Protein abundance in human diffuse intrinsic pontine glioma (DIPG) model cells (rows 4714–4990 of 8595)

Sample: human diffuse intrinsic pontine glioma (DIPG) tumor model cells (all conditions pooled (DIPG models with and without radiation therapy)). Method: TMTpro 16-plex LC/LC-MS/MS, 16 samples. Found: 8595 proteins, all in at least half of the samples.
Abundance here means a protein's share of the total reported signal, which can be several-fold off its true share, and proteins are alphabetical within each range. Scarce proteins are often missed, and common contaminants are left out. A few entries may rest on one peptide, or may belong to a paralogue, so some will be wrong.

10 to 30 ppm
• ABCC1 (Multidrug resistance-associated protein 1) [P33527]
• ABL2 (Tyrosine-protein kinase ABL2) [P42684]
• ADARB1 (Double-stranded RNA-specific editase 1) [P78563]
• ADARB2 (Double-stranded RNA-specific editase B2) [Q9NS39]
• AGAP2 (Arf-GAP with GTPase, ANK repeat and PH domain-containing protein 2) [Q99490]
• AKT3 (RAC-gamma serine/threonine-protein kinase) [Q9Y243]
• APOOL (MICOS complex subunit MIC27) [Q6UXV4]
• ARHGEF6 (Rho guanine nucleotide exchange factor 6) [Q15052]
• ARSB (Arylsulfatase B) [P15848]
• ATF1 (Cyclic AMP-dependent transcription factor ATF-1) [P18846]
• ATF7 (Cyclic AMP-dependent transcription factor ATF-7) [P17544]
• AUH (Methylglutaconyl-CoA hydratase, mitochondrial) [Q13825]
• B3KTW7 (cDNA FLJ38880 fis, clone MESAN2015401, highly similar to Homo sapiens ribulose-5-phosphate-epimerase)
• B3KUU8 (cDNA FLJ40670 fis, clone THYMU2020959, highly similar to Dynamin-2)
• B4DKY3 (cDNA FLJ55088, highly similar to Amyloid-like protein 2 (Amyloidprotein homolog) (APPH) (CDEI box-binding protein)(CDEBP))
• B4DNX8 (cDNA FLJ60744, moderately similar to B-cell lymphoma 9 protein)
• BAD (Bcl2-associated agonist of cell death) [Q92934]
• BCAR1 (Breast cancer anti-estrogen resistance protein 1) [P56945]
• BCL10 (B-cell lymphoma/leukemia 10) [O95999]
• BICD1 (Protein bicaudal D homolog 1) [Q96G01]
• BLOC1S3 (Biogenesis of lysosome-related organelles complex 1 subunit 3) [Q6QNY0]
• BMERB1 (bMERB domain-containing protein 1) [Q96MC5]
• BTN3A3 (Butyrophilin subfamily 3 member A3) [O00478]
• C16orf55 (C16orf55 protein) [Q86XC3]
• C19orf25 (UPF0449 protein C19orf25) [Q9UFG5]
• CCDC127 (Coiled-coil domain-containing protein 127) [Q96BQ5]
• CCM2 (Cerebral cavernous malformations 2 protein) [Q9BSQ5]
• CD58 (Lymphocyte function-associated antigen 3) [P19256]
• CDC20 (Cell division cycle protein 20 homolog) [Q12834]
• CDK16 (Cyclin-dependent kinase 16) [Q00536]
• CENPK (Centromere protein K) [Q9BS16]
• CEP55 (Centrosomal protein of 55 kDa) [Q53EZ4]
• CFAP298 (Cilia- and flagella-associated protein 298) [P57076]
• CHAF1A (Chromatin assembly factor 1 subunit A) [Q13111]
• CHCHD1 (Small ribosomal subunit protein mS37) [Q96BP2]
• CHST11 (Carbohydrate sulfotransferase 11) [Q9NPF2]
• CIZ1 (Cip1-interacting zinc finger protein) [Q9ULV3]
• CLCN4 (H(+)/Cl(-) exchange transporter 4) [P51793]
• CNOT11 (CCR4-NOT transcription complex subunit 11) [Q9UKZ1]
• CNOT6L (CCR4-NOT transcription complex subunit 6-like) [Q96LI5]
• CNPY4 (Protein canopy homolog 4) [Q8N129]
• COG1 (Conserved oligomeric Golgi complex subunit 1) [Q8WTW3]
• COMMD1 (COMM domain-containing protein 1) [Q8N668]
• COQ6 (Ubiquinone biosynthesis monooxygenase COQ6, mitochondrial) [Q9Y2Z9]
• CPE (Carboxypeptidase E) [P16870]
• CPNE2 (Copine-2) [Q96FN4]
• CREB1 (Cyclic AMP-responsive element-binding protein 1) [P16220]
• CSNK1G2 (Casein kinase I isoform gamma-2) [P78368]
• CTHRC1 (Collagen triple helix repeat-containing protein 1) [Q96CG8]
• CYTH1 (Cytohesin-1) [Q15438]
• DAB2IP (Disabled homolog 2-interacting protein) [Q5VWQ8]
• DCP1B (mRNA-decapping enzyme 1B) [Q8IZD4]
• DDX59 (Probable ATP-dependent RNA helicase DDX59) [Q5T1V6]
• DENND10 (DENN domain-containing protein 10) [Q8TCE6]
• DENND6A (Protein DENND6A) [Q8IWF6]
• DHX57 (Putative ATP-dependent RNA helicase DHX57) [Q6P158]
• DIP2C (Disco-interacting protein 2 homolog C) [Q9Y2E4]
• DKFZp451F173 (Uncharacterized protein DKFZp451F173) [Q86T62]
• DOCK8 (Dedicator of cytokinesis protein 8) [Q8NF50]
• DPCD (Protein DPCD) [Q9BVM2]
• DYNC2LI1 (Cytoplasmic dynein 2 light intermediate chain 1) [Q8TCX1]
• EIF2AK3 (Eukaryotic translation initiation factor 2-alpha kinase 3) [Q9NZJ5]
• EIF2D (Eukaryotic translation initiation factor 2D) [P41214]
• EMC6 (ER membrane protein complex subunit 6) [Q9BV81]
• EP400 (E1A-binding protein p400) [Q96L91]
• EPM2AIP1 (EPM2A-interacting protein 1) [Q7L775]
• ERCC6L (DNA excision repair protein ERCC-6-like) [Q2NKX8]
• ETHE1 (Persulfide dioxygenase ETHE1, mitochondrial) [O95571]
• EVL (Ena/VASP-like protein) [Q9UI08]
• EXT2 (Exostosin-2) [Q93063]
• FAM234A (Protein FAM234A) [Q9H0X4]
• FAM76B (Protein FAM76B) [Q5HYJ3]
• FANCG (Fanconi anemia group G protein) [O15287]
• FAT1 (Protocadherin Fat 1) [Q14517]
• FBXO38 (F-box only protein 38) [Q6PIJ6]
• FGD4 (FYVE, RhoGEF and PH domain-containing protein 4) [Q96M96]
• FIBP (Acidic fibroblast growth factor intracellular-binding protein) [O43427]
• FKBP11 (Peptidyl-prolyl cis-trans isomerase FKBP11) [Q9NYL4]
• FREM2 (FRAS1-related extracellular matrix protein 2) [Q5SZK8]
• FRMD4A (FERM domain-containing protein 4A) [Q9P2Q2]
• GALK2 (N-acetylgalactosamine kinase) [Q01415]
• GALNS (N-acetylgalactosamine-6-sulfatase) [P34059]
• GCC1 (GRIP and coiled-coil domain-containing protein 1) [Q96CN9]
• GGA2 (ADP-ribosylation factor-binding protein GGA2) [Q9UJY4]
• GHDC (GH3 domain-containing protein) [Q8N2G8]
• GOSR2 (Golgi SNAP receptor complex member 2) [O14653]
• GPATCH4 (G patch domain-containing protein 4) [Q5T3I0]
• GPCPD1 (Glycerophosphocholine phosphodiesterase GPCPD1) [Q9NPB8]
• GPR179 (Probable G-protein coupled receptor 179) [Q6PRD1]
• GPRIN1 (G protein-regulated inducer of neurite outgrowth 1) [Q7Z2K8]
• GRAMD4 (GRAM domain-containing protein 4) [Q6IC98]
• GRK3 (G protein-coupled receptor kinase 3) [P35626]
• GTPBP2 (GTP-binding protein 2) [Q9BX10]
• GXYLT2 (Glucoside xylosyltransferase 2) [A0PJZ3]
• HEATR6 (HEAT repeat-containing protein 6) [Q6AI08]
• HERC2 (E3 ubiquitin-protein ligase HERC2) [O95714]
• HIKESHI (Protein Hikeshi) [Q53FT3]
• IFI35 (Interferon-induced 35 kDa protein) [P80217]
• IFT74 (Intraflagellar transport protein 74 homolog) [Q96LB3]
• ING1 (Inhibitor of growth protein 1) [Q9UK53]
• ING5 (Inhibitor of growth protein 5) [A0A1B0GW41]
• INPP4A (Inositol polyphosphate-4-phosphatase type I A) [Q96PE3]
• INPP5F (Phosphatidylinositide phosphatase SAC2) [Q9Y2H2]
• IPO8 (Importin-8) [O15397]
• ISCA1 (Iron-sulfur cluster assembly 1 homolog, mitochondrial) [Q9BUE6]
• ITFG1 (T-cell immunomodulatory protein) [Q8TB96]
• JADE1 (Protein Jade-1) [Q6IE81]
• JAM3 (Junctional adhesion molecule C) [Q9BX67]
• KDM2A (Lysine-specific demethylase 2A) [Q9Y2K7]
• KDM5B (Lysine-specific demethylase 5B) [Q9UGL1]
• KEAP1 (Kelch-like ECH-associated protein 1) [Q14145]
• KIAA1191 (Putative monooxygenase p33MONOX) [Q96A73]
• KIF20B (Kinesin-like protein KIF20B) [Q96Q89]
• KIRREL1 (Kin of IRRE-like protein 1) [Q96J84]
• KNOP1 (Lysine-rich nucleolar protein 1) [Q1ED39]
• LDB2 (LIM domain-binding protein 2) [O43679]
• LENG8 (Leukocyte receptor cluster member 8) [Q96PV6]
• LIMCH1 (LIM and calponin homology domains-containing protein 1) [Q9UPQ0]
• LLPH (Protein LLP homolog) [Q9BRT6]
• LRP5 (Low-density lipoprotein receptor-related protein 5) [O75197]
• LRP6 (Low-density lipoprotein receptor-related protein 6) [O75581]
• LSM5 (U6 snRNA-associated Sm-like protein LSm5) [Q9Y4Y9]
• MAK16 (Protein MAK16 homolog) [Q9BXY0]
• MAOA (Amine oxidase [flavin-containing] A) [P21397]
• MAP7D3 (MAP7 domain-containing protein 3) [Q8IWC1]
• MAPK12 (Mitogen-activated protein kinase 12) [P53778]
• MCC (Colorectal mutant cancer protein) [P23508]
• MED24 (Mediator of RNA polymerase II transcription subunit 24) [O75448]
• MED4 (Mediator of RNA polymerase II transcription subunit 4) [Q9NPJ6]
• METTL16 (RNA N(6)-adenosine-methyltransferase METTL16) [Q86W50]
• MFN1 (Mitofusin-1) [Q8IWA4]
• MFSD10 (Major facilitator superfamily domain-containing protein 10) [Q14728]
• MKLN1 (Muskelin) [Q9UL63]
• MKRN2 (E3 ubiquitin-protein ligase makorin-2) [Q9H000]
• MLLT11 (Protein AF1q) [Q13015]
• MRPL14 (Large ribosomal subunit protein uL14m) [Q6P1L8]
• MRPL22 (Large ribosomal subunit protein uL22m) [Q9NWU5]
• MRPL48 (Large ribosomal subunit protein mL48) [Q96GC5]
• MRPS5 (Small ribosomal subunit protein uS5m) [P82675]
• MRTFA (Myocardin-related transcription factor A) [A0A499FIJ6]
• MSH3 (DNA mismatch repair protein Msh3) [P20585]
• MSRB2 (Methionine-R-sulfoxide reductase B2, mitochondrial) [Q9Y3D2]
• MYO5C (Unconventional myosin-Vc) [Q9NQX4]
• NAA35 (N-alpha-acetyltransferase 35, NatC auxiliary subunit) [Q5VZE5]
• NAGA (Alpha-N-acetylgalactosaminidase) [P17050]
• NDUFA7 (NADH dehydrogenase [ubiquinone] 1 alpha subcomplex subunit 7) [O95182]
• NDUFAF1 (Complex I intermediate-associated protein 30, mitochondrial) [Q9Y375]
• NECTIN3 (Nectin-3) [Q9NQS3]
• NEGR1 (Neuronal growth regulator 1) [Q7Z3B1]
• NGDN (Neuroguidin) [Q8NEJ9]
• NGLY1 (Peptide-N(4)-(N-acetyl-beta-glucosaminyl)asparagine amidase) [Q96IV0]
• NHERF2 (Na(+)/H(+) exchange regulatory cofactor NHE-RF2) [Q15599]
• NHSL1 (NHS-like protein 1) [Q5SYE7]
• NKTR (NK-tumor recognition protein) [P30414]
• NOB1 (RNA-binding protein NOB1) [Q9ULX3]
• NOL4 (Nucleolar protein 4) [O94818]
• NOM1 (Nucleolar MIF4G domain-containing protein 1) [Q5C9Z4]
• NOTCH2 (Neurogenic locus notch homolog protein 2) [Q04721]
• NPTXR (Neuronal pentraxin receptor) [O95502]
• NSRP1 (Nuclear speckle splicing regulatory protein 1) [Q9H0G5]
• NSUN4 (5-cytosine rRNA methyltransferase NSUN4) [Q96CB9]
• NSUN6 (tRNA (cytosine(72)-C(5))-methyltransferase NSUN6) [Q8TEA1]
• NUDT19 (Acyl-coenzyme A diphosphatase NUDT19) [A8MXV4]
• NUDT4 (Diphosphoinositol polyphosphate phosphohydrolase 2) [Q9NZJ9]
• NUDT4_93772032_202aa
• OSTM1 (Osteopetrosis-associated transmembrane protein 1) [Q86WC4]
• P3H2 (Prolyl 3-hydroxylase 2) [Q8IVL5]
• P3H4 (Endoplasmic reticulum protein SC65) [Q92791]
• PACS1 (Phosphofurin acidic cluster sorting protein 1) [Q6VY07]
• PDE4B (3',5'-cyclic-AMP phosphodiesterase 4B) [Q07343]
• PGAP4 (GPI-N-acetylgalactosamine transferase PGAP4) [Q9BRR3]
• PHF2 (Lysine-specific demethylase PHF2) [O75151]
• PHOX2B (Paired mesoderm homeobox protein 2B) [Q99453]
• PLEKHA5 (Pleckstrin homology domain-containing family A member 5) [Q9HAU0]
• PLXNA2 (Plexin-A2) [O75051]
• PLXNA4 (Plexin-A4) [Q9HCM2]
• POLD3 (DNA polymerase delta subunit 3) [Q15054]
• POLR1B (DNA-directed RNA polymerase I subunit RPA2) [Q9H9Y6]
• POLR3C (DNA-directed RNA polymerase III subunit RPC3) [Q9BUI4]
• POP4 (Ribonuclease P protein subunit p29) [O95707]
• PPIP5K2 (Inositol hexakisphosphate and diphosphoinositol-pentakisphosphate kinase 2) [O43314]
• PPP4R2 (Serine/threonine-protein phosphatase 4 regulatory subunit 2) [Q9NY27]
• PRIM1 (DNA primase small subunit) [P49642]
• PRKD3 (Serine/threonine-protein kinase D3) [O94806]
• PRRX1 (Paired mesoderm homeobox protein 1) [P54821]
• PTPN13 (Tyrosine-protein phosphatase non-receptor type 13) [Q12923]
• Q8IWI5 (Similar to intersectin 2)
• Q9P0B4 (HSPC267)
• RAB12 (Ras-related protein Rab-12) [Q6IQ22]
• RAB30 (Ras-related protein Rab-30) [Q15771]
• RAB9B (Ras-related protein Rab-9B) [Q9NP90]
• RAMAC (RNA guanine-N7 methyltransferase activating subunit) [Q9BTL3]
• RAP1GAP (Rap1 GTPase-activating protein 1) [P47736]
• RASA2 (Ras GTPase-activating protein 2) [Q15283]
• RASA3 (Ras GTPase-activating protein 3) [Q14644]
• RB1CC1 (RB1-inducible coiled-coil protein 1) [Q8TDY2]
• RBM15B (Putative RNA-binding protein 15B) [Q8NDT2]
• RDH11 (Retinol dehydrogenase 11) [Q8TC12]
• RETREG3 (Reticulophagy regulator 3) [Q86VR2]
• RFX3 (Transcription factor RFX3) [P48380]
• RIC8B (Chaperone Ric-8B) [Q9NVN3]
• RIPK1 (Receptor-interacting serine/threonine-protein kinase 1) [Q13546]
• RMND5A (E3 ubiquitin-protein transferase RMND5A) [Q9H871]
• RNF123 (E3 ubiquitin-protein ligase RNF123) [Q5XPI4]
• RNGTT (mRNA-capping enzyme) [O60942]
• RPE (Ribulose-phosphate 3-epimerase) [Q96AT9]
• RPP25L (Ribonuclease P protein subunit p25-like protein) [Q8N5L8]
• RPS19BP1 (Active regulator of SIRT1) [Q86WX3]
• RPUSD2 (Pseudouridylate synthase RPUSD2) [Q8IZ73]
• SAP30 (Histone deacetylase complex subunit SAP30) [O75446]
• SCD5 (Stearoyl-CoA desaturase 5) [Q86SK9]
• SCFD2 (Sec1 family domain-containing protein 2) [Q8WU76]
• SCML2 (Sex comb on midleg-like protein 2) [Q9UQR0]
• SELENBP1 (Methanethiol oxidase) [Q13228]
• SELENOW (Selenoprotein W) [P63302]
• SEZ6L (Seizure 6-like protein) [Q9BYH1]
• SIAE (Sialate O-acetylesterase) [Q9HAT2]
• SIN3B (Paired amphipathic helix protein Sin3b) [O75182]
• SIPA1L3 (Signal-induced proliferation-associated 1-like protein 3) [O60292]
• SLC30A9 (Proton-coupled zinc antiporter SLC30A9, mitochondrial) [Q6PML9]
• SLC6A15 (Sodium-dependent neutral amino acid transporter B(0)AT2) [Q9H2J7]
• SMG1 (Serine/threonine-protein kinase SMG1) [Q96Q15]
• SMG9 (Nonsense-mediated mRNA decay factor SMG9) [Q9H0W8]
• SNAPIN (SNARE-associated protein Snapin) [O95295]
• SNX15 (Sorting nexin-15) [Q9NRS6]
• SNX30 (Sorting nexin-30) [Q5VWJ9]
• SPAG5 (Sperm-associated antigen 5) [Q96R06]
• SPEN (Msx2-interacting protein) [Q96T58]
• SPR (Sepiapterin reductase) [P35270]
• STIM2 (Stromal interaction molecule 2) [Q9P246]
• SURF6 (Surfeit locus protein 6) [O75683]
• TAF9B (Transcription initiation factor TFIID subunit 9B) [Q9HBM6]
• TAGLN (Transgelin) [Q01995]
• TARBP2 (RISC-loading complex subunit TARBP2) [Q15633]
• TAX1BP3 (Tax1-binding protein 3) [O14907]
• TBC1D4 (TBC1 domain family member 4) [O60343]
• TCEAL1 (Transcription elongation factor A protein-like 1) [Q15170]
• TCIRG1 (V-type proton ATPase 116 kDa subunit a 3) [Q13488]
• TGOLN2 (Trans-Golgi network integral membrane protein 2) [O43493]
• THG1L (Probable tRNA(His) guanylyltransferase) [Q9NWX6]
• THNSL1 (Threonine synthase-like 1) [Q8IYQ7]
• TK1 (Thymidine kinase, cytosolic) [P04183]
• TMED1 (Transmembrane emp24 domain-containing protein 1) [Q13445]
• TMEM205 (Transmembrane protein 205) [Q6UW68]
• TMEM65 (Transmembrane protein 65) [Q6PI78]
• TOMM7 (Mitochondrial import receptor subunit TOM7 homolog) [Q9P0U1]
• TRAM1 (Translocating chain-associated membrane protein 1) [Q15629]
• TRAPPC5 (Trafficking protein particle complex subunit 5) [Q8IUR0]
• TRIP13 (Pachytene checkpoint protein 2 homolog) [Q15645]
• TRIP4 (Activating signal cointegrator 1) [Q15650]
• TRMT2A (tRNA (uracil-5-)-methyltransferase homolog A) [Q8IZ69]
• TRNAU1AP (tRNA selenocysteine 1-associated protein 1) [Q9NX07]
• TRPT1 (tRNA 2'-phosphotransferase 1) [Q86TN4]
• TSC22D3 (TSC22 domain family protein 3) [Q99576]
• TTC13 (Tetratricopeptide repeat protein 13) [Q8NBP0]
• TTC14 (Tetratricopeptide repeat protein 14) [Q96N46]
• uc009zca.3 (Homo sapiens family with sequence similarity 118, member B (FAM118B), mRNA.)
• UHRF2 (E3 ubiquitin-protein ligase UHRF2) [Q96PU4]
• UIMC1 (BRCA1-A complex subunit RAP80) [Q96RL1]
• UNC13B (Protein unc-13 homolog B) [O14795]
• UNG (Uracil-DNA glycosylase) [P13051]
• UTP3 (Something about silencing protein 10) [Q9NQZ2]
• UVRAG (UV radiation resistance-associated gene protein) [Q9P2Y5]
• VMA12 (Vacuolar ATPase assembly protein VMA12) [Q8N511]
• VPS37A (Vacuolar protein sorting-associated protein 37A) [Q8NEZ2]
• VPS51 (Vacuolar protein sorting-associated protein 51 homolog) [Q9UID3]
• VPS8 (Vacuolar protein sorting-associated protein 8 homolog) [Q8N3P4]
• WASH6P (WAS protein family homolog 6) [Q9NQA3]
• WDR75 (WD repeat-containing protein 75) [Q8IWA0]
• YAP1 (Transcriptional coactivator YAP1) [P46937]
• ZBTB8OS (Protein archease) [Q8IWT0]
• ZDHHC5 (Palmitoyltransferase ZDHHC5) [Q9C0B5]
• ZFTRAF1 (Zinc finger TRAF-type-containing protein 1) [P0DTL6]
• ZNF85 (Zinc finger protein 85) [M0QXL2]
• ZSCAN18 (Zinc finger and SCAN domain-containing protein 18) [Q8TBC5]
• ZWILCH (Protein zwilch homolog) [Q9H900]
• ZZEF1 (Zinc finger ZZ-type and EF-hand domain-containing protein 1) [O43149]